== Uncharacterized protein (PP_4682) in Pseudomonas putida ==

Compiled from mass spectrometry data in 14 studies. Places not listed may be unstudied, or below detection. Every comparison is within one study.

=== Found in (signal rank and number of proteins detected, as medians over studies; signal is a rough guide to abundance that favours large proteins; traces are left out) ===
cultured cells — rank 1000 of 2000 (14 studies, middle half 870 to 1200)

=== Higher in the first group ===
isoprenol vs no isoprenol — Pseudomonas putida KT2440 strain HGL0500 cultured in M9 glucose medium — 1.6× (n=3)
acetate-evolved clone vs parental strain, both grown in 100 mM acetate — genome-reduced Pseudomonas putida KT2440 SEM1.4 cells grown on acetate minimal medium — 1.5× (n=4)
gacA E197K and fabB L77P double mutant vs parental strain, both grown in 100 mM acetate — genome-reduced Pseudomonas putida KT2440 SEM1.4 cells grown on acetate minimal medium — 1.6× (n=4)

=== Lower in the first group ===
CRISPRi PP_0368+PP_0751+PP_0812+PP_0815 vs control strain — Pseudomonas putida KT2440 CRISPRi strains engineered for isoprenol production — 2.1× (n=3)
CRISPRi PP_0368+PP_0812+PP_0813+PP_0815 vs control strain — Pseudomonas putida KT2440 CRISPRi strains engineered for isoprenol production — 2× (n=3)
CRISPRi PP_0368+PP_0812+PP_0815+PP_2136 vs control strain — Pseudomonas putida KT2440 CRISPRi strains engineered for isoprenol production — 2.2× (n=3)
CRISPRi PP_0812+PP_0813+PP_0814 vs control strain — Pseudomonas putida KT2440 CRISPRi strains engineered for isoprenol production — 1.8× (n=3); this study has 2 more such comparisons